Title: Proteins differing between rat hind-leg skeletal muscle and heart [1-202 of 608]

Digests of fresh-frozen rat rear-leg muscle and heart were measured by label-free data-independent acquisition (Zeno SWATH) and quantified with DIA-NN in a method-benchmarking study. Both are striated muscles sharing much of the sarcomere, but they use distinct isoforms of contractile, calcium-handling and metabolic proteins. Each digest was injected repeatedly, so replicates reflect measurement precision.

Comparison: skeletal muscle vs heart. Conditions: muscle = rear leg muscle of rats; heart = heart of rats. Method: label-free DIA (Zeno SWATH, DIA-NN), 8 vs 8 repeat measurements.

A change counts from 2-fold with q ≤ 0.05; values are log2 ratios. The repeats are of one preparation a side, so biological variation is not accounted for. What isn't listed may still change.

Of 1911 proteins tested, 297 were higher and 311 lower in “muscle” than in “heart”.

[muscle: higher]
gene,description,log2_fold_change,same_direction_in,q
Pvalb,Parvalbumin alpha,+10.6,8/8,2e-16
Ca3,Carbonic anhydrase 3,+8.8,8/8,4e-19
Ampd1,AMP deaminase 1,+7.2,8/8,8e-17
Tpm2,Tropomyosin beta chain,+5.8,8/8,2e-22
Nup98,Nuclear pore complex protein Nup98-Nup96,+5.6,6/6,0.0007
Cacnb1,Voltage-dependent L-type calcium channel subunit beta-1,+5.6,8/8,1e-08
Tnni2,"Troponin I, fast skeletal muscle",+5.6,8/8,8e-16
Myl1,"Myosin light chain 1/3, skeletal muscle isoform",+5.5,8/8,2e-16
Carnmt1,Carnosine N-methyltransferase,+5.1,8/8,7e-14
Myo1d,Unconventional myosin-Id,+5.1,2/2,0.003
Stbd1,Starch-binding domain-containing protein 1,+5.0,8/8,2e-12
Herc4,Probable E3 ubiquitin-protein ligase HERC4,+4.9,8/8,1e-06
Pdlim7,PDZ and LIM domain protein 7,+4.7,8/8,5e-20
Fbp1,"Fructose-1,6-bisphosphatase 1",+4.7,8/8,2e-10
Klhl41,Kelch-like protein 41,+4.6,8/8,7e-23
Gpd1,"Glycerol-3-phosphate dehydrogenase [NAD(+)], cytoplasmic",+4.5,8/8,6e-24
Casq1,Calsequestrin-1,+4.4,8/8,4e-12
Fhl1,Four and a half LIM domains protein 1,+4.4,8/8,4e-25
Ube2d1,Ubiquitin-conjugating enzyme E2 D1,+4.2,8/8,4e-12
Glrx,Glutaredoxin-1,+4.2,8/8,1e-19
Pfn2,Profilin-2,+4.1,8/8,7e-16
Pygm,"Glycogen phosphorylase, muscle form",+3.9,8/8,5e-25
Pdlim3,PDZ and LIM domain protein 3,+3.8,8/8,6e-21
Cacna2d1,Voltage-dependent calcium channel subunit alpha-2/delta-1,+3.8,8/8,1e-19
Mbp,Myelin basic protein,+3.7,8/8,2e-09
Eno3,Beta-enolase,+3.6,8/8,2e-16
Pgm1,Phosphoglucomutase-1,+3.6,8/8,4e-25
Exoc4,Exocyst complex component 4,+3.4,8/8,6e-14
Mapk12,Mitogen-activated protein kinase 12,+3.4,8/8,2e-10
Rtn4,Reticulon-4,+3.4,8/8,3e-16
Cacna1s,Voltage-dependent L-type calcium channel subunit alpha-1S,+3.3,8/8,4e-05
Pfkm,"ATP-dependent 6-phosphofructokinase, muscle type",+3.3,8/8,6e-25
Gpd2,"Glycerol-3-phosphate dehydrogenase, mitochondrial",+3.2,8/8,4e-16
Sar1b,Small COPII coat GTPase SAR1B,+3.2,8/8,4e-16
Trdn,Triadin,+3.1,8/8,2e-16
Aldoa,Fructose-bisphosphate aldolase A,+3.1,8/8,8e-24
Cyb5r1,NADH-cytochrome b5 reductase 1,+3.1,8/8,8e-15
Camk2a,Calcium/calmodulin-dependent protein kinase type II subunit alpha,+3.1,8/8,2e-11
Stim1,Stromal interaction molecule 1,+3.0,8/8,2e-08
Ybx3,Y-box-binding protein 3,+3.0,8/8,2e-15
Abcb6,ATP-binding cassette sub-family B member 6,+2.9,5/5,2e-07
Pkm,Pyruvate kinase PKM,+2.9,8/8,5e-24
Gpt,Alanine aminotransferase 1,+2.9,8/8,2e-17
Ppp3r1,Calcineurin subunit B type 1,+2.8,8/8,8e-10
Actn1,Alpha-actinin-1,+2.8,8/8,3e-10
Prkab2,5'-AMP-activated protein kinase subunit beta-2,+2.8,8/8,2e-07
Thoc6,THO complex subunit 6 homolog,+2.8,4/4,6e-09
Mylk2,"Myosin light chain kinase 2, skeletal/cardiac muscle",+2.7,8/8,6e-16
Pgam2,Phosphoglycerate mutase 2,+2.6,8/8,2e-20
Rps27l,Small ribosomal subunit protein eS27-like,+2.6,7/7,3e-08
Gpi,Glucose-6-phosphate isomerase,+2.6,8/8,1e-22
Pcyox1,Prenylcysteine oxidase 1,+2.6,8/8,1e-07
Tmem38a,Trimeric intracellular cation channel type A,+2.5,8/8,1e-16
Camk2g,Calcium/calmodulin-dependent protein kinase type II subunit gamma,+2.5,8/8,1e-15
Prxl2a,Peroxiredoxin-like 2A,+2.5,8/8,1e-07
Capn1,Calpain-1 catalytic subunit,+2.5,8/8,2e-14
Pygb,"Glycogen phosphorylase, brain form",+2.5,8/8,0.0002
Crtc2,CREB-regulated transcription coactivator 2,+2.5,5/5,0.0003
Flnc,Filamin-C,+2.5,8/8,5e-23
Hspa1a/Hspa1b,Heat shock 70 kDa protein 1A,+2.5,8/8,4e-14
Rgn,Regucalcin,+2.5,8/8,2e-06
Tmem109,Voltage-gated monoatomic cation channel TMEM109,+2.5,8/8,6e-18
Ppp1r1a,Protein phosphatase 1 regulatory subunit 1A,+2.4,8/8,9e-07
Gys1,"Glycogen [starch] synthase, muscle",+2.4,8/8,6e-19
Ldha,L-lactate dehydrogenase A chain,+2.3,8/8,2e-20
Cth,Cystathionine gamma-lyase,+2.3,8/8,1e-06
Glul,Glutamine synthetase,+2.3,8/8,5e-12
Fasn,Fatty acid synthase,+2.3,8/8,2e-08
Ppp3ca,Protein phosphatase 3 catalytic subunit alpha,+2.3,8/8,3e-15
Ak1,Adenylate kinase isoenzyme 1,+2.2,8/8,2e-22
Mlec,Malectin,+2.2,8/8,4e-12
Tpi1,Triosephosphate isomerase,+2.2,8/8,6e-22
Numb,Protein numb homolog,+2.2,6/6,1e-07
Arl6ip5,PRA1 family protein 3,+2.1,8/8,4e-14
Synpo2,Synaptopodin-2,+2.1,8/8,1e-18
Pgp,Glycerol-3-phosphate phosphatase,+2.1,8/8,9e-17
Actn4,Alpha-actinin-4,+2.1,8/8,4e-10
Ntmt1,N-terminal Xaa-Pro-Lys N-methyltransferase 1,+2.1,7/7,4e-10
Atp1a2,Sodium/potassium-transporting ATPase subunit alpha-2,+2.1,8/8,5e-16
Tuba8,Tubulin alpha-8 chain,+2.1,8/8,2e-17

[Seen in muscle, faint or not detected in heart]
gene_name,protein,replicates_detected
Myh8,Myosin-8,8/8
Tnnt1,"Troponin T, slow skeletal muscle",8/8
Tnni1,"Troponin I, slow skeletal muscle",8/8
Mybpc1,"Myosin-binding protein C, slow-type",8/8
Mybph,Myosin-binding protein H,8/8
Mpz,Myelin protein P0,8/8
Atp1b2,Sodium/potassium-transporting ATPase subunit beta-2,8/8
Capn3,Calpain-3,8/8
Cacnb3,Voltage-dependent L-type calcium channel subunit beta-3,8/8
Camk2b,Calcium/calmodulin-dependent protein kinase type II subunit beta,8/8
Dusp29,Dual specificity phosphatase 29,8/8
Pfkfb1,"6-phosphofructo-2-kinase/fructose-2,6-bisphosphatase 1",8/8
Mustn1,Musculoskeletal embryonic nuclear protein 1,8/8
Acsl3,Fatty acid CoA ligase Acsl3,7/8
Plin1,Perilipin-1,8/8
Scgb1a1,Uteroglobin,8/8
Serpinb1a,Leukocyte elastase inhibitor A,8/8
S100b,Protein S100-B,8/8
Padi2,Protein-arginine deiminase type-2,8/8
Arg1,Arginase-1,8/8

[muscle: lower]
gene_name,name,log2_fold_change,same_direction_in,q
Bdh1,"D-beta-hydroxybutyrate dehydrogenase, mitochondrial",-5.3,6/6,3e-16
Acsf2,"Medium-chain acyl-CoA ligase ACSF2, mitochondrial",-5.0,6/6,4e-12
Jup,Junction plakoglobin,-4.8,8/8,5e-14
Crip2,Cysteine-rich protein 2,-4.1,7/7,6e-19
Tnnt2,"Troponin T, cardiac muscle",-3.8,8/8,9e-09
Fgf1,Fibroblast growth factor 1,-3.6,2/2,2e-10
Ptgr1,Prostaglandin reductase 1,-3.5,2/2,5e-11
Ak4,"Adenylate kinase 4, mitochondrial",-3.3,2/2,5e-06
Myh3,Myosin-3,-3.3,8/8,1e-15
Ctnnb1,Catenin beta-1,-3.3,5/5,2e-08
Decr1,"2,4-dienoyl-CoA reductase [(3E)-enoyl-CoA-producing], mitochondrial",-3.2,8/8,1e-20
Pnpo,Pyridoxine-5'-phosphate oxidase,-3.2,5/5,1e-06
Dhrs4,Dehydrogenase/reductase SDR family member 4,-3.1,8/8,2e-14
Maoa,Amine oxidase [flavin-containing] A,-3.1,8/8,2e-14
Lsr,Lipolysis-stimulated lipoprotein receptor,-3.0,5/5,3e-09
Acot2,"Acyl-coenzyme A thioesterase 2, mitochondrial",-3.0,8/8,2e-21
Myh6,Myosin-6,-3.0,8/8,2e-08
Csrp3,Cysteine and glycine-rich protein 3,-2.9,8/8,2e-18
Hk1,Hexokinase-1,-2.8,8/8,6e-16
Actg2,"Actin, gamma-enteric smooth muscle",-2.8,8/8,8e-17
Sorbs2,Sorbin and SH3 domain-containing protein 2,-2.7,6/6,2e-06
Ctps2,CTP synthase 2,-2.6,2/2,0.02
Gsta4,Glutathione S-transferase alpha-4,-2.6,6/6,4e-10
Cyp2c11,Cytochrome P450 2C11,-2.6,7/7,0.04
Pacsin2,Protein kinase C and casein kinase substrate in neurons 2 protein,-2.6,8/8,9e-13
Ckmt1,"Creatine kinase U-type, mitochondrial",-2.5,3/3,0.002
Ckb,Creatine kinase B-type,-2.5,8/8,3e-21
Kank2,KN motif and ankyrin repeat domain-containing protein 2,-2.5,2/2,4e-09
Ldhb,L-lactate dehydrogenase B chain,-2.5,8/8,3e-20
Apoa2,Apolipoprotein A-II,-2.5,8/8,1e-13
Hba1,Hemoglobin subunit alpha-1/2,-2.4,8/8,2e-15
Ech1,"Delta(3,5)-Delta(2,4)-dienoyl-CoA isomerase, mitochondrial",-2.4,8/8,6e-21
Acot7,Cytosolic acyl coenzyme A thioester hydrolase,-2.4,6/6,3e-11
Oxct1,"Succinyl-CoA:3-ketoacid coenzyme A transferase 1, mitochondrial",-2.4,8/8,4e-21
Pdk1,"[Pyruvate dehydrogenase (acetyl-transferring)] kinase isozyme 1, mitochondrial",-2.4,2/2,4e-06
Lpcat3,Lysophospholipid acyltransferase 5,-2.3,5/5,8e-05
Aldh6a1,"Methylmalonate-semialdehyde/malonate-semialdehyde dehydrogenase [acylating], mitochondrial",-2.3,8/8,4e-19
Carhsp1,Calcium-regulated heat stable protein 1,-2.3,8/8,1e-12
Adprhl1,Inactive ADP-ribosyltransferase ARH2,-2.3,7/7,3e-12
Cd36,Platelet glycoprotein 4,-2.3,8/8,4e-18
Pccb,"Propionyl-CoA carboxylase beta chain, mitochondrial",-2.3,8/8,5e-17
Pcca,"Propionyl-CoA carboxylase alpha chain, mitochondrial",-2.3,8/8,2e-18
Fga,Fibrinogen alpha chain,-2.2,8/8,3e-20
Grpel1,"GrpE protein homolog 1, mitochondrial",-2.2,8/8,2e-17
Hdgfl3,Hepatoma-derived growth factor-related protein 3,-2.2,4/4,3e-08
Impa2,Inositol monophosphatase 2,-2.2,7/7,4e-08
Gstk1,Glutathione S-transferase kappa 1,-2.2,8/8,1e-15
Akr1c15,Aldo-keto reductase family 1 member C15,-2.2,7/7,8e-10
Eci1,"Enoyl-CoA delta isomerase 1, mitochondrial",-2.1,8/8,8e-20
Timm10,Mitochondrial import inner membrane translocase subunit Tim10,-2.1,2/2,5e-06
Suox,"Sulfite oxidase, mitochondrial",-2.1,8/8,4e-09
Pdlim4,PDZ and LIM domain protein 4,-2.1,4/4,9e-06
Sptan1,"Spectrin alpha chain, non-erythrocytic 1",-2.1,8/8,7e-19
Gpx1,Glutathione peroxidase 1,-2.0,8/8,5e-18
Fam162a,Protein FAM162A,-2.0,8/8,7e-15
Acadl,"Long-chain specific acyl-CoA dehydrogenase, mitochondrial",-2.0,8/8,3e-20
Clu,Clusterin,-2.0,8/8,1e-11
Palmd,Palmdelphin,-2.0,4/4,1e-11
Arrb1,Beta-arrestin-1,-2.0,2/2,0.001
Ephx2,Bifunctional epoxide hydrolase 2,-2.0,8/8,7e-11
Bcam,Basal cell adhesion molecule,-2.0,8/8,5e-14
Mccc2,"Methylcrotonoyl-CoA carboxylase beta chain, mitochondrial",-2.0,8/8,2e-16
Eci2,Enoyl-CoA delta isomerase 2,-2.0,8/8,2e-16
Slc4a1,Band 3 anion transport protein,-2.0,8/8,1e-13
Slc16a1,Monocarboxylate transporter 1,-2.0,8/8,3e-08
Yap1,Transcriptional coactivator YAP1,-2.0,2/2,6e-05
Fdxr,"NADPH:adrenodoxin oxidoreductase, mitochondrial",-2.0,2/2,2e-07
Prph,Peripherin,-2.0,2/2,1e-05
Hsd17b8,(3R)-3-hydroxyacyl-CoA dehydrogenase,-1.9,8/8,1e-07
Ndufs6,"NADH dehydrogenase [ubiquinone] iron-sulfur protein 6, mitochondrial",-1.9,8/8,1e-14
Fgb,Fibrinogen beta chain,-1.9,8/8,2e-17
Cyb5b,Cytochrome b5 type B,-1.9,4/4,8e-08
Acaa2,"3-ketoacyl-CoA thiolase, mitochondrial",-1.9,8/8,4e-19
Apoe,Apolipoprotein E,-1.9,8/8,5e-18
Ca1,Carbonic anhydrase 1,-1.9,8/8,2e-17
Hp,Haptoglobin,-1.9,8/8,3e-16
Gstz1,Maleylacetoacetate isomerase,-1.8,7/7,3e-10
Mrpl41,Large ribosomal subunit protein mL41,-1.8,5/5,3e-08
Mccc1,"Methylcrotonoyl-CoA carboxylase subunit alpha, mitochondrial",-1.8,8/8,1e-16
Etfdh,"Electron transfer flavoprotein-ubiquinone oxidoreductase, mitochondrial",-1.8,8/8,3e-18

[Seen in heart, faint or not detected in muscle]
gene,protein_name,replicates_detected
Tnni3,"Troponin I, cardiac muscle",8/8
Fhl2,Four and a half LIM domains protein 2,8/8
Pln,Phospholamban,8/8
Nppa,Natriuretic peptides A,8/8
Gja1,Gap junction alpha-1 protein,8/8
Cdh2,Cadherin-2,8/8
Gpsm1,G-protein-signaling modulator 1,8/8
Mylk3,Myosin light chain kinase 3,8/8
Slc8a1,Sodium/calcium exchanger 1,8/8
Nceh1,Neutral cholesterol ester hydrolase 1,8/8
Pyroxd2,Pyridine nucleotide-disulfide oxidoreductase domain-containing protein 2,8/8
Slc25a18,Mitochondrial glutamate carrier 2,8/8
Nqo2,Ribosyldihydronicotinamide dehydrogenase [quinone],8/8
Cox6a1,"Cytochrome c oxidase subunit 6A1, mitochondrial",8/8
Stx12,Syntaxin-12,8/8
Enpep,Glutamyl aminopeptidase,8/8
Ambp,Protein AMBP,8/8
Sdcbp,Syntenin-1,8/8
Myzap,Myocardial zonula adherens protein,8/8
Hsbp1,Heat shock factor-binding protein 1,8/8
Ica1,Islet cell autoantigen 1,7/8
Abhd10,"Palmitoyl-protein thioesterase ABHD10, mitochondrial",7/8

Skeletal-muscle isoforms (fast troponin I, skeletal myosin light chain 1/3, calsequestrin-1, parvalbumin, AMP deaminase 1, muscle glycogen phosphorylase) sit on one side and cardiac isoforms (troponin I and T cardiac, myosin-6, phospholamban, natriuretic peptide A, connexin-43) on the other. Myelin protein P0 and myelin basic protein on the muscle side most likely come from peripheral nerve within the dissected leg. Mitochondrial and fatty-acid oxidation enzymes tend to be higher in heart, consistent with its oxidative metabolism.